# Homo sapiens FAM240C (Protein FAM240C)

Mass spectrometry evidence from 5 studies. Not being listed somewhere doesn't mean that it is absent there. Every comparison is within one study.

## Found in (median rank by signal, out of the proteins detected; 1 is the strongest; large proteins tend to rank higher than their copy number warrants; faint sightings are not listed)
* soleus muscle — no. 1200 of 4700 (2 studies, 880 to 1600)
* skeletal muscle — no. 1500 of 3400 (2 studies, 1300 to 1700)

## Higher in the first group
* vastus lateralis skeletal muscle of adult men; long-term endurance training vs untrained, in men: 1.5× (n=9)